**Homo sapiens EGLN3 – Prolyl hydroxylase EGLN3**

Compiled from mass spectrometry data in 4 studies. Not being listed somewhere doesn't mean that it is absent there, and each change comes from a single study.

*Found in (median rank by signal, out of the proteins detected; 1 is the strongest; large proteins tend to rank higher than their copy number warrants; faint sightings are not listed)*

• interventricular septum — no. 950 of 5400 (1 study)
• colorectal cancer organoids — no. 2700 of 6400 (1 study)
• AML cells — no. 3500 of 6000 (1 study)
• colon organoids — no. 4800 of 7400 (1 study)